## SETD3 (Actin-histidine N-methyltransferase), Homo sapiens [Q86TU7] (entries 1 to 200 of 602)

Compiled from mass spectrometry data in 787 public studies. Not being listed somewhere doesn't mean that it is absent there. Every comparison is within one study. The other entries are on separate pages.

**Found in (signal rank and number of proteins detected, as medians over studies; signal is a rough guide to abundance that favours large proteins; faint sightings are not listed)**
  THP-1 macrophages (Homo sapiens with Vaccinia virus) — rank 960 of 7200 (1 study)
  germinal vesicle oocytes — rank 890 of 6000 (1 study)
  SNU-C5 cells (Homo sapiens with Escherichia coli) — rank 1100 of 9100 (1 study)
  luminal progenitor cells — rank 910 of 5800 (1 study)
  SNU-C5 cells — rank 1100 of 8000 (1 study)
  colorectal cancer organoids — rank 980 of 6200 (3 studies, 750 to 2500)
  MCF7 and T47D cells — rank 1100 of 7400 (1 study)
  Panc 10.05 cells — rank 970 of 5500 (1 study)
  NALM-6 cells — rank 1200 of 8100 (1 study)
  A549 cells (Homo sapiens with Simian adenovirus Y25 with Severe acute respiratory syndrome coronavirus 2) — rank 1100 of 6400 (1 study)
  renal proximal tubular epithelial cells (Homo sapiens with BK polyomavirus) — rank 1200 of 7500 (1 study)
  T2 cells — rank 970 of 4700 (1 study)
  K029A cells — rank 1100 of 6300 (1 study)
  renal proximal tubular epithelial cells — rank 1300 of 7500 (1 study)
  mammary epithelial and breast cancer cell lines — rank 1000 of 4300 (1 study)
  Hs 578T cells — rank 1100 of 5500 (1 study)
  MRC-5 cells (Homo sapiens with Simian adenovirus Y25 with Severe acute respiratory syndrome coronavirus 2) — rank 1200 of 5900 (1 study)
  foreskin fibroblasts — rank 1300 of 7200 (1 study)
  NCI-H1568 cells — rank 1400 of 7200 (1 study)
  LS180 cells — rank 1700 of 11000 (1 study)
  A549-hACE2 cells (Homo sapiens with Severe acute respiratory syndrome coronavirus 2) — rank 1400 of 6700 (1 study)
  SW1463 cells — rank 1500 of 8600 (1 study)
  BT-549 cells — rank 1400 of 7000 (3 studies, 1300 to 2000)
  urothelial tumoroids — rank 1000 of 3800 (1 study)
  A549-hACE2 cells — rank 1400 of 6700 (1 study)
  GSC456 glioblastoma stem cells — rank 1400 of 7000 (1 study)
  testis — rank 1300 of 5700 (1 study)
  kidney tubular epithelial cells — rank 1700 of 9200 (1 study)
  LS1034 cells — rank 1600 of 7900 (1 study)
  OMM2.5 cells — rank 1100 of 3400 (1 study)
  HPAC cells — rank 1400 of 6100 (1 study)
  placenta barrier model — rank 1500 of 7000 (1 study)
  naive pluripotent stem cells — rank 1200 of 4300 (1 study)
  TIG-3 cells — rank 1500 of 6700 (1 study)
  kidney tubulointerstitium — rank 1600 of 6800 (1 study)
  KG-1a cells — rank 1500 of 6000 (1 study)
  osteosarcoma cells — rank 1600 of 7100 (1 study)
  lung microvascular endothelial cells — rank 1300 of 4600 (1 study)
  MKN cells — rank 900 of 2200 (1 study)
  embryonic stem cells — rank 1600 of 7200 (5 studies, 1200 to 3000)
  urothelial tumor cells — rank 1200 of 3700 (1 study)
  SEM cells — rank 1700 of 8100 (1 study)
  fibroblasts (Homo sapiens with Murine respirovirus) — rank 1700 of 7300 (1 study)
  cultured breast cell line — rank 1600 of 6900 (1 study)
  OVCAR-8 cells — rank 1600 of 6300 (2 studies, 700 to 2500)
  ovarian clear cell carcinoma cells — rank 1600 of 6100 (1 study)
  bone marrow mesenchymal stem cells — rank 1700 of 7100 (1 study)
  MEG-01 cells — rank 1700 of 7300 (2 studies, 190 to 3300)
  bone marrow stromal stem cells — rank 1200 of 3700 (1 study)
  HFFF2 cells (Homo sapiens with Human betaherpesvirus 5) — rank 1700 of 6800 (1 study)
  lymphoma cell lines — rank 2000 of 9100 (1 study)
  TEX cells — rank 1700 of 6800 (1 study)
  Calu-3 cells (Homo sapiens with Severe acute respiratory syndrome coronavirus 2) — rank 1800 of 7400 (4 studies, 1400 to 3200)
  Flp-In 293 cells — rank 1900 of 7700 (1 study)
  Flp-In T-REx 293 cells — rank 2000 of 8300 (1 study)
  SNU-423 cells — rank 1700 of 6600 (1 study)
  mammary xenograft tumor (Homo sapiens with Mus musculus) — rank 1900 of 8100 (1 study)
  mesangial cells — rank 1800 of 6800 (1 study)
  NUGC cells — rank 1000 of 2200 (1 study)
  HFFF-TERT fibroblasts (Homo sapiens with human cytomegalovirus) — rank 1900 of 7300 (1 study)
  trophectoderm-like cells — rank 2000 of 8600 (1 study)
  blastocyst — rank 1700 of 5800 (1 study)
  PSN1 cells — rank 2100 of 8900 (1 study)
  BE(2)-C cells — rank 1600 of 5400 (2 studies, 420 to 2800)
  CHLA-266 cells — rank 1200 of 2700 (1 study)
  NCI-H660 cells — rank 2200 of 9500 (1 study)
  MOLT-4 cells — rank 1700 of 5600 (2 studies)
  KM12L4a cells — rank 1700 of 5600 (1 study)
  embryoid bodies — rank 1900 of 7200 (1 study)
  MAST109 cells — rank 2100 of 8700 (1 study)
  LNCaP AI cells — rank 1900 of 6700 (1 study)
  retinal pigment epithelium — rank 1900 of 7100 (1 study)
  mature monocyte-derived dendritic cells (Homo sapiens with human herpesvirus 2) — rank 1400 of 3800 (1 study)
  SW1990 cells — rank 1900 of 7000 (1 study)
  LM2 cells — rank 2000 of 7400 (1 study)
  OE33 cells — rank 1700 of 5500 (1 study)
  HCCLM3 cells — rank 1800 of 5800 (1 study)
  osteoblasts — rank 2000 of 7100 (1 study)
  A549 cells (Homo sapiens with Human adenovirus C serotype 5) — rank 1800 of 5600 (1 study)
  KM12 cells — rank 1800 of 5500 (2 studies, 1400 to 2100)
  HMC3 cells — rank 2200 of 8100 (2 studies, 1500 to 2800)
  urothelial cells — rank 2100 of 7500 (1 study)
  giant cell tumor of bone cells — rank 2000 of 7000 (1 study)
  urothelial cells (Homo sapiens with BK polyomavirus) — rank 2100 of 7500 (1 study)
  kidney — rank 1600 of 4500 (3 studies, 1400 to 2000)
  SW620 cells — rank 2000 of 6800 (3 studies, 1500 to 3900)
  cancer cell lines — rank 2000 of 6900 (2 studies, 1600 to 2500)
  LNCaP cells — rank 1900 of 6100 (6 studies, 1600 to 2600)
  HFFF-TERT fibroblasts (Homo sapiens with Human betaherpesvirus 5) — rank 2100 of 7000 (2 studies, 1700 to 2400)
  Mono-Mac-6 cells — rank 1900 of 6000 (1 study)
  HFFF-TERT fibroblasts (Homo sapiens with Vaccinia virus) — rank 2100 of 6900 (2 studies, 1700 to 2400)
  pheochromocytoma cells — rank 1500 of 3600 (1 study)
  GP2d cells — rank 1900 of 6200 (1 study)
  trophoblast stem cells — rank 1800 of 5200 (2 studies, 1300 to 2300)
  Caco-2 cells — rank 1800 of 5200 (5 studies, 1700 to 2800)
  fibroblasts — rank 2100 of 7000 (4 studies, 1000 to 3700)
  mesenchymal stem cells — rank 2100 of 6900 (2 studies, 1900 to 2300)
  OECM-1 cells — rank 2000 of 6700 (1 study)
  KG-1 cells — rank 1900 of 6000 (1 study)
  glioma stem cells — rank 2100 of 7000 (3 studies, 1800 to 3800)
  coronary artery smooth muscle cells — rank 1600 of 4000 (1 study)
  Mast97 cells — rank 2400 of 8700 (1 study)
  ARPE-19 cells — rank 2300 of 8300 (1 study)
  WaGa cells (Homo sapiens with Merkel cell polyomavirus) — rank 1600 of 4200 (1 study)
  KBM-7 cells — rank 2200 of 7500 (1 study)
  LS174T cells — rank 1800 of 4700 (2 studies, 1700 to 1800)
  A549 cells — rank 2100 of 6900 (21 studies, middle half 1600 to 2700)
  KCNR cells — rank 2400 of 8700 (1 study)
  AGS cells — rank 1900 of 5300 (3 studies, 1700 to 2000)
  PeTa cells — rank 1600 of 3700 (1 study)
  HFFF-TERT fibroblasts — rank 2100 of 6900 (2 studies, 1700 to 2600)
  1BR3-hTERT cells — rank 2200 of 7400 (1 study)
  SKOV3-IP1 cells — rank 2100 of 6300 (1 study)
  low-grade serous ovarian cancer cells — rank 1500 of 3400 (1 study)
  RC-K8 cells — rank 2300 of 7800 (1 study)
  CD34+ hematopoietic stem/progenitor cells — rank 2200 of 7000 (1 study)
  SUM159PT cells — rank 2000 of 5600 (5 studies, 1200 to 3400)
  Ewing sarcoma cells — rank 2300 of 7300 (1 study)
  MM6 cells — rank 2000 of 5900 (1 study)
  TT cells — rank 2400 of 8100 (1 study)
  Merkel cell carcinoma xenograft tumor (Homo sapiens with Mus musculus) — rank 2700 of 11000 (1 study)
  EA.hy926 cells — rank 2400 of 7900 (2 studies, 2200 to 2500)
  MRC-5 cells — rank 1800 of 4700 (2 studies, 1300 to 2300)
  SIG-M5 cells — rank 2000 of 5800 (1 study)
  monocyte-derived mature dendritic cells (Homo sapiens with Human alphaherpesvirus 2) — rank 1700 of 3900 (1 study)
  SU.86.86 cells — rank 2400 of 7900 (1 study)
  MDA-MB-468 cells — rank 2200 of 6700 (3 studies, 1800 to 2500)
  A673 cells — rank 2100 of 5900 (2 studies, 1900 to 2200)
  THP-1 cells (Homo sapiens with Semliki Forest virus) — rank 1900 of 4900 (1 study)
  2-cell embryo — rank 2100 of 6100 (1 study)
  Hep3B2.1-7 cells — rank 2200 of 6600 (1 study)
  tumor — rank 2200 of 6200 (1 study)
  fibroblasts (Homo sapiens with human cytomegalovirus) — rank 2200 of 6600 (1 study)
  dermal lymphatic endothelial cells — rank 1900 of 4600 (1 study)
  OCI-AML5 cells — rank 2100 of 5900 (1 study)
  U1 cells (Homo sapiens with Human immunodeficiency virus 1) — rank 2200 of 6400 (1 study)
  MDA-MB-231 cells — rank 2100 of 5700 (22 studies, middle half 1700 to 2700)
  EGI-1 cells — rank 2100 of 5800 (1 study)
  mature monocyte-derived dendritic cells — rank 1700 of 3800 (1 study)
  MV4-11 cells — rank 2200 of 6300 (6 studies, 1800 to 2500)
  HFFF2 cells — rank 2300 of 6700 (1 study)
  kidney cortex — rank 1900 of 4600 (2 studies, 1800 to 2100)
  BeWo b30 cells — rank 1800 of 4000 (1 study)
  MCF-7 cells — rank 2000 of 5200 (26 studies, middle half 1500 to 2600)
  pancreatic cancer cells — rank 2400 of 7000 (2 studies)
  Ishikawa cells — rank 2100 of 5400 (2 studies, 2000 to 2100)
  Jurkat cells — rank 2300 of 6500 (15 studies, middle half 2100 to 2700)
  hTERT RPE-1 cells — rank 2400 of 7100 (3 studies, 520 to 3000)
  induced pluripotent stem cells — rank 2500 of 7700 (15 studies, middle half 2300 to 2500)
  kidney tubules — rank 2000 of 5000 (1 study)
  iPSC-derived retinal pigment epithelium — rank 2500 of 7600 (1 study)
  podocytes — rank 1500 of 2900 (1 study)
  SET-2 cells — rank 2200 of 5900 (1 study)
  SCC61 cells — rank 1600 of 3300 (1 study)
  SW480 cells — rank 2400 of 6900 (7 studies, 1400 to 3400)
  Ewing sarcoma xenograft tumors (Homo sapiens with Mus musculus) — rank 2100 of 5600 (1 study)
  metastatic pancreatic ductal adenocarcinoma tumor — rank 2400 of 7000 (1 study)
  peripheral blood mononuclear cells — rank 2300 of 6300 (3 studies, 2300 to 4000)
  cancer-associated fibroblasts — rank 2400 of 6700 (2 studies, 1700 to 3000)
  U-87 MG cells — rank 2600 of 7900 (2 studies, 2500 to 2700)
  T47D cells — rank 2100 of 5200 (6 studies, 1100 to 2400)
  COR-L24 cells — rank 2700 of 8500 (1 study)
  UT-7 cells — rank 2200 of 5900 (1 study)
  C1R cells — rank 1400 of 2200 (1 study)
  iPSC-derived neuronal cells — rank 2600 of 7600 (1 study)
  dentate gyrus — rank 2000 of 4900 (1 study)
  Capan-2 cells — rank 2000 of 4900 (1 study)
  HEK293 Flp-In cells — rank 2700 of 8400 (1 study)
  C-28/I2 cells — rank 1800 of 3800 (1 study)
  glioblastoma cells — rank 2500 of 7200 (3 studies, 2200 to 2600)
  EBC-1 cells — rank 2500 of 7100 (1 study)
  HPAF-II cells — rank 2100 of 4900 (1 study)
  CCRF-CEM cells — rank 1800 of 3600 (1 study)
  D283 Med cells — rank 2900 of 9600 (1 study)
  H1299 cells — rank 2500 of 7300 (3 studies, 1700 to 3400)
  THP-1 macrophages — rank 2200 of 5500 (7 studies, 900 to 3400)
  prefrontal cortex — rank 2700 of 8500 (1 study)
  HMy2.C1R cells — rank 2600 of 7700 (1 study)
  HaCaT cells — rank 2500 of 7100 (4 studies, 1200 to 3600)
  RKO cells — rank 2300 of 5900 (7 studies, 1300 to 2800)
  cholangiocytes — rank 2600 of 7500 (1 study)
  lung — rank 2800 of 8800 (3 studies, 2100 to 3000)
  monocyte-derived mature dendritic cells — rank 1900 of 3900 (1 study)
  circulating osteoprogenitor cells — rank 1600 of 2900 (1 study)
  HaCaT cells (Homo sapiens with Human alphaherpesvirus 1) — rank 2300 of 5800 (1 study)
  pancreatic tumor — rank 2700 of 8200 (2 studies, 2200 to 3200)
  T-REx-293 cells — rank 2500 of 7100 (2 studies, 2000 to 3100)
  THP-1 cells — rank 2300 of 5900 (12 studies, middle half 1800 to 2700)
  U937 cells — rank 2200 of 5400 (6 studies, 1300 to 2700)
  HAP1 cells — rank 2600 of 7100 (10 studies, middle half 1900 to 2900)
  MEL202 R625G-DEG cells — rank 2700 of 7900 (1 study)
  coronary artery endothelial cells — rank 2100 of 4700 (3 studies, 1400 to 2100)
  DU145 cells — rank 2400 of 6200 (2 studies, 2200 to 2700)
  HCT116 cells — rank 2400 of 6000 (24 studies, middle half 2100 to 2600)
  HPNE cells — rank 2200 of 4900 (1 study)
  A549 cells (Homo sapiens with Severe acute respiratory syndrome coronavirus 2) — rank 2000 of 4100 (4 studies, 1400 to 2200)
  NCI-H2030 cells — rank 2300 of 5600 (2 studies, 1700 to 3000)
  pleura — rank 2300 of 5500 (1 study)
  PL-21 cells — rank 2300 of 5700 (1 study)
  MIA PaCa-2 cells — rank 2400 of 6100 (7 studies, 1600 to 4300)